## Glycine max Proteasome subunit alpha type (LOC100807110)

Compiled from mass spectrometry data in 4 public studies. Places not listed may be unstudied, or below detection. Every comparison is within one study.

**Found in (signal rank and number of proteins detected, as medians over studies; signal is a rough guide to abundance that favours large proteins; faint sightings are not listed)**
  leaf	rank 680 of 7200 (1 study)
  root	rank 1800 of 5500 (1 study)
  radicle	rank 1500 of 3100 (1 study)
  alternative protein food	rank 2700 of 4300 (1 study)